## LOC106586335 Isocitrate dehydrogenase in Salmo salar

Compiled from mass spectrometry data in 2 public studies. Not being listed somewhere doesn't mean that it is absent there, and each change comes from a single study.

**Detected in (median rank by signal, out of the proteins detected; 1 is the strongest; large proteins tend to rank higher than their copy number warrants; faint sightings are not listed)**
- pituitary gland	no. 58 of 9400 (1 study)
- medulla oblongata	no. 140 of 9100 (1 study)
- telencephalon	no. 180 of 9700 (1 study)
- optic tectum	no. 180 of 9400 (1 study)
- cerebellum	no. 200 of 9300 (1 study)
- skin mucus	no. 340 of 860 (1 study)